**fahd2a Fumarylacetoacetate hydrolase domain containing 2A, Xenopus tropicalis**

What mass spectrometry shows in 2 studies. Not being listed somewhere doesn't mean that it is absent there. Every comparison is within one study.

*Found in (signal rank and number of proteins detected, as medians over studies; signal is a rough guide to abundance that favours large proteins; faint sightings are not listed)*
  toe tip; rank 1100 of 2300 (1 study)
  embryo; rank 1300 of 1900 (1 study)
  back skin; rank 1300 of 2100 (1 study)